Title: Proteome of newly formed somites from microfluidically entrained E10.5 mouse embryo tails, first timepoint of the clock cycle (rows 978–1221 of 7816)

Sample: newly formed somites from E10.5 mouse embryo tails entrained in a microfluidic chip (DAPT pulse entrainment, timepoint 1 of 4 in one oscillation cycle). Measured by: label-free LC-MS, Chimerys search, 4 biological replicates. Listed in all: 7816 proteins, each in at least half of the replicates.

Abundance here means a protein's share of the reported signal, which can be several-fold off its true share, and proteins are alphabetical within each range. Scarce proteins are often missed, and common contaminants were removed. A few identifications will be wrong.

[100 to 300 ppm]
  ATP-binding cassette sub-family F member 1 (Abcf1)
  3-ketoacyl-CoA thiolase, mitochondrial (Acaa2)
  Acyl-CoA dehydrogenase family member 11 (Acad11)
  Long-chain-specific acyl-CoA dehydrogenase, mitochondrial (Acadl)
  Alpha-centractin (Actr1a)
  Adducin 1 (Alpha) (Add1)
  Adenylosuccinate lyase (Adsl)
  Adenosylhomocysteinase (Ahcyl2)
  Apoptosis-inducing factor 1, mitochondrial (Aifm1)
  Aminoacyl tRNA synthase complex-interacting multifunctional protein 2 (Aimp2)
  A kinase (PRKA) anchor protein 8 (Akap8)
  Anaphase promoting complex subunit 1 (Anapc1)
  Anthrax toxin receptor 1 (Antxr1)
  Putative uncharacterized protein (Ap1g1)
  Acylamino-acid-releasing enzyme (Apeh)
  ADP-ribosylation factor 4 (Arf4)
  Rho guanine nucleotide exchange factor 2 (Arhgef2)
  Actin-related protein 2/3 complex subunit 1A (Arpc1a)
  Actin-related protein 2/3 complex subunit 1B (Arpc1b)
  Actin-related protein 2/3 complex subunit 4 (Arpc4)
  ATPase family AAA domain-containing protein 3A (Atad3a)
  ATP synthase, H+ transporting, mitochondrial F1 complex, delta subunit, isoform CRA_c (Atp5d)
  ATP synthase peripheral stalk subunit F6, mitochondrial (Atp5pf)
  Uncharacterized protein (Atp6v1b2)
  Transcriptional regulator ATRX (Atrx)
  Uncharacterized protein (Birc6)
  eIF5-mimic protein 1 (Bzw2)
  Caldesmon 1 (Cald1)
  Calpain-2 catalytic subunit (Capn2)
  Capping protein (Actin filament) muscle Z-line, alpha 2, isoform CRA_c (Capza2)
  Histone-arginine methyltransferase CARM1 (Carm1)
  Chaperonin containing Tcp1, subunit 6b (Zeta) (Cct6b)
  CDC23 (Cell division cycle 23, yeast, homolog), isoform CRA_c (Cdc23)
  Cyclin-dependent kinase 4 (Cdk4)
  Chromosome alignment-maintaining phosphoprotein 1 (Champ1)
  Chromodomain-helicase-DNA-binding protein 7 (Chd7)
  Charged multivesicular body protein 4b (Chmp4b)
  Chromatin target of PRMT1 protein (Chtop)
  Inhibitor of nuclear factor kappa-B kinase subunit alpha (Chuk)
  CLIP-associating protein 1 (Clasp1)
  CCR4-NOT transcription complex subunit 11 (Cnot11)
  COP9 signalosome complex subunit 3 (Cops3)
  COP9 (Constitutive photomorphogenic) homolog, subunit 6 (Arabidopsis thaliana), isoform CRA_b (Cops6)
  Coronin (Coro1b)
  Copine-1 (Cpne1)
  Crk-like protein (Crkl)
  Crooked neck-like protein 1 (Crnkl1)
  Rootletin (Crocc)
  Casein kinase II subunit alpha (Csnk2a1)
  Putative uncharacterized protein (Csnk2a2)
  Cleavage stimulation factor subunit 1 (Cstf1)
  Cleavage stimulation factor subunit 2 tau variant (Cstf2t)
  MKIAA4106 protein (Cul2)
  Cullin 5 (Cul5)
  NADH-cytochrome b5 reductase 3 (Cyb5r3)
  Cytoplasmic FMR1-interacting protein 1 (Cyfip1)
  Lanosterol 14-alpha demethylase (Cyp51a1)
  m7GpppX diphosphatase (Dcps)
  Putative uncharacterized protein (Ddx39a)
  ATP-dependent RNA helicase DHX30 (Dhx30)
  DnaJ homolog subfamily C member 8 (Dnajc8)
  Deoxynucleotidyltransferase terminal-interacting protein 2 (Dnttip2)
  Dihydropyrimidinase-related protein 3 (Dpysl3)
  Developmentally-regulated GTP-binding protein 1 (Drg1)
  Cytoplasmic dynein 1 intermediate chain 2 (Dync1i2)
  Dynein cytoplasmic 1 light intermediate chain 1 (Dync1li1)
  Probable rRNA-processing protein EBP2 (Ebna1bp2)
  Proteasome adapter and scaffold protein ECM29 (Ecpas)
  Histone-lysine N-methyltransferase EHMT1 (Ehmt1)
  Histone-lysine N-methyltransferase EHMT2 (Ehmt2)
  Eukaryotic translation initiation factor 3 subunit M (Eif3m)
  Elongin-C (Eloc)
  Echinoderm microtubule-associated protein-like 2 (Eml2)
  Echinoderm microtubule-associated protein-like 4 (Eml4)
  Protein enabled homolog (Enah)
  Protein 4.1 (Epb41)
  Erlin-2 (Erlin2)
  Endoplasmic reticulum resident protein 44 (Erp44)
  Protein FAM98B (Fam98b)
  Fermitin family homolog 2 (Fermt2)
  Fibroblast growth factor receptor 1 (Fgfr1)
  Peptidylprolyl isomerase (Fkbp5)
  Filamin-C (Flnc)
  Fragile X mental retardation syndrome-related protein 2 (Fxr2)
  PDZ domain-containing protein GIPC1 (Gipc1)
  Lactoylglutathione lyase (Glo1)
  Putative oxidoreductase GLYR1 (Glyr1)
  Uncharacterized protein (Gm20425)
  Bcl-2-like protein 2 (Gm20521)
  Putative uncharacterized protein (Gnb1)
  Guanine nucleotide-binding protein-like 3 (Gnl3)
  Putative uncharacterized protein (Gpc3)
  COP9 signalosome complex subunit 1 (Gps1)
  Growth factor receptor-bound protein 10 (Grb10)
  Glutathione S-transferase A4 (Gsta4)
  Glutathione S-transferase Mu 5 (Gstm5)
  General transcription factor 3C polypeptide 1 (Gtf3c1)
  E3 ubiquitin-protein ligase HECTD1 (Hectd1)
  Lymphocyte-specific helicase (Hells)
  Huntingtin-interacting protein 1 (Hip1)
  Hemicentin-1 (Hmcn1)
  Heterogeneous nuclear ribonucleoprotein H3 (Hnrnph3)
  Heterogeneous nuclear ribonucleoprotein U-like protein 1 (Hnrnpul1)
  Hypoxanthine-guanine phosphoribosyltransferase (Hprt1)
  Very-long-chain 3-oxoacyl-CoA reductase (Hsd17b12)
  Isocitrate dehydrogenase (Idh3b)
  Isopentenyl-diphosphate Delta-isomerase 1 (Idi1)
  Putative uncharacterized protein (Ik)
  Inositol monophosphatase 1 (Impa1)
  Isovaleryl-CoA dehydrogenase, mitochondrial (Ivd)
  Lysine-specific histone demethylase 1A (Kdm1a)
  Chromosome-associated kinesin KIF4 (Kif4)
  Importin subunit alpha-4 (Kpna3)
  Laminin subunit alpha-5 (Lama5)
  La-related protein 1 (Larp1)
  Leucine rich repeat containing 40, isoform CRA_a (Lrrc40)
  U6 snRNA-associated Sm-like protein LSm8 (Lsm8)
  Leukotriene A-4 hydrolase (Lta4h)
  Luc7-like protein 3 (Luc7l3)
  Cell growth-regulating nucleolar protein (Lyar)
  Dual specificity mitogen-activated protein kinase kinase 2 (Map2k2)
  LRP chaperone MESD (Mesd)
  Ribosome assembly factor mrt4 (Mrto4)
  MYG1 exonuclease (Myg1)
  Nicotinamide phosphoribosyltransferase (Nampt)
  Alpha-soluble NSF attachment protein (Napa)
  Non-SMC condensin I complex, subunit G (Ncapg)
  Condensin complex subunit 2 (Ncaph)
  NADH dehydrogenase [ubiquinone] iron-sulfur protein 2, mitochondrial (Ndufs2)
  NADH dehydrogenase [ubiquinone] flavoprotein 1, mitochondrial (Ndufv1)
  Na(+)/H(+) exchange regulatory cofactor NHE-RF1 (Nherf1)
  Vesicle-fusing ATPase (Nsf)
  Nucleobindin-1 (Nucb1)
  Nuclear ubiquitous casein and cyclin-dependent kinase substrate 1 (Nucks1)
  ADP-sugar pyrophosphatase (Nudt5)
  Nuclear pore complex protein Nup153 (Nup153)
  Nuclear pore complex protein Nup214 (Nup214)
  Obscurin-like protein 1 (Obsl1)
  Palladin (Palld)
  Pericentriolar material 1 (Pcm1)
  Pyruvate carboxylase (Pcx)
  Programmed cell death protein 4 (Pdcd4)
  Pescadillo homolog (Pes1)
  Membrane-associated progesterone receptor component 1 (Pgrmc1)
  PHD finger-like domain-containing protein 5A (Phf5a)
  1-phosphatidylinositol 4,5-bisphosphate phosphodiesterase gamma-1 (Plcg1)
  Plexin-B2 (Plxnb2)
  DNA polymerase delta catalytic subunit (Pold1)
  MKIAA1649 protein (Poldip3)
  Amidophosphoribosyltransferase (Ppat)
  Peptidyl-prolyl cis-trans isomerase (Ppil1)
  Serine/threonine-protein phosphatase 2A 65 kDa regulatory subunit A beta isoform (Ppp2r1b)
  Serine/threonine-protein phosphatase 4 regulatory subunit 3A (Ppp4r3a)
  Serine/threonine-protein phosphatase 5 (Ppp5c)
  Peptidylprolyl isomerase domain and WD repeat-containing protein 1 (Ppwd1)
  Putative uncharacterized protein (Prkar1a)
  U4/U6 small nuclear ribonucleoprotein Prp3 (Prpf3)
  MKIAA0536 protein (Prpf4b)
  Protein PRRC2A (Prrc2a)
  26S proteasome non-ATPase regulatory subunit 14 (Psmd14)
  26S proteasome non-ATPase regulatory subunit 5 (Psmd5)
  Tyrosine-protein phosphatase non-receptor type 11 (Ptpn11)
  Tyrosine-protein phosphatase non-receptor type 23 (Ptpn23)
  Pyrroline-5-carboxylate reductase 3 (Pycr3)
  RAB14 protein (Rab14)
  Ras-related protein Rab-18 (Rab18)
  Double-strand-break repair protein rad21 homolog (Rad21)
  mRNA export factor (Rae1)
  Ribonucleoprotein PTB-binding 1 (Raver1)
  RNA-binding protein 12 (Rbm12)
  RNA-binding protein 15 (Rbm15)
  Splicing factor 45 (Rbm17)
  RNA-binding protein 26 (Rbm26)
  RNA-binding protein 8A (Rbm8a)
  Replication factor C subunit 2 (Rfc2)
  Replication factor C subunit 3 (Rfc3)
  Putative uncharacterized protein (Rfc4)
  E3 ubiquitin-protein ligase BRE1A (Rnf20)
  E3 ubiquitin-protein ligase BRE1B (Rnf40)
  RNA-binding protein with serine-rich domain 1 (Rnps1)
  Ribonucleoside-diphosphate reductase subunit M2 (Rrm2)
  RRP12-like protein (Rrp12)
  RNA polymerase-associated protein RTF1 homolog (Rtf1)
  Reticulon-4 (Rtn4)
  RNA transcription, translation and transport factor protein (RTRAF)
  GTP-binding protein SAR1a (Sar1a)
  SEC24 related gene family, member C (S. cerevisiae), isoform CRA_a (Sec24c)
  Protein transport protein Sec61 subunit alpha isoform 1 (Sec61a1)
  14-3-3 protein sigma (Sfn)
  Putative uncharacterized protein (Sgta)
  Putative uncharacterized protein (Sh3gl1)
  Serine hydroxymethyltransferase, cytosolic (Shmt1)
  Paired amphipathic helix protein Sin3a (Sin3a)
  Putative uncharacterized protein (Skp1)
  Electrogenic aspartate/glutamate antiporter SLC25A13, mitochondrial (Slc25a13)
  Solute carrier family 2, facilitated glucose transporter member 1 (Slc2a1)
  SWI/SNF-related matrix-associated actin-dependent regulator of chromatin subfamily D member 1 (Smarcd1)
  SWI/SNF-related matrix-associated actin-dependent regulator of chromatin subfamily E member 1 (Smarce1)
  U5 small nuclear ribonucleoprotein 40 kDa protein (Snrnp40)
  Small nuclear ribonucleoprotein E (Snrpe)
  Putative uncharacterized protein (Snx12)
  Sorting nexin-2 (Snx2)
  Sorting nexin-6 (Snx6)
  Sepiapterin reductase (Spr)
  Serine/arginine repetitive matrix protein 1 (Srrm1)
  Putative uncharacterized protein (Srsf10)
  MCG7614, isoform CRA_c (Srsf5)
  Serine/arginine-rich splicing factor 9 (Srsf9)
  Stomatin-like protein 2, mitochondrial (Stoml2)
  Succinate--CoA ligase [GDP-forming] subunit beta, mitochondrial (Suclg2)
  TAF15 RNA polymerase II, TATA box binding protein (TBP)-associated factor (Taf15)
  Tubulin-folding cofactor B (Tbcb)
  F-box-like/WD repeat-containing protein TBL1X (Tbl1x)
  Transcription factor A, mitochondrial (Tfam)
  Tight junction protein 2 (Tjp2)
  Translation machinery-associated protein 7 (Tma7)
  Transmembrane protein 43 (Tmem43)
  Thymosin beta-4 (Tmsb4x)
  E3 ubiquitin-protein ligase TRIP12 (Trip12)
  Transformation/transcription domain-associated protein (Trrap)
  Tubulin--tyrosine ligase-like protein 12 (Ttll12)
  Tubulin beta chain (Tubb2b)
  Terminal uridylyltransferase 4 (Tut4)
  Twinfilin-1 (Twf1)
  Ubiquitin-like modifier-activating enzyme 6 (Uba6)
  Ubiquitin-associated protein 2-like (Ubap2l)
  Ubiquitin-conjugating enzyme E2 D2 (Ube2d2)
  Huntingtin interacting protein 2, isoform CRA_e (Ube2k)
  NEDD8-conjugating enzyme Ubc12 (Ube2m)
  Ubiquitin carboxyl-terminal hydrolase isozyme L3 (Uchl3)
  Cytochrome b-c1 complex subunit 7 (Uqcrb)
  Cytochrome b-c1 complex subunit Rieske, mitochondrial (Uqcrfs1)
  Ubiquitin carboxyl-terminal hydrolase 14 (Usp14)
  Ubiquitin carboxyl-terminal hydrolase 9X (Usp9x)
  Small subunit processome component 20 homolog (Utp20)
  Vacuolar protein sorting-associated protein 29 (Vps29)
  WD repeat-containing protein 82 (Wdr82)
  Protein Wiz (Wiz)
  Exportin-7 (Xpo7)
  5'-3' exoribonuclease 2 (Xrn2)
  YLP motif-containing protein 1 (Ylpm1)
  Zinc finger CCCH domain-containing protein 11A (Zc3h11a)
  BUB3-interacting and GLEBS motif-containing protein ZNF207 (Znf207)
  Zyxin (Zyx)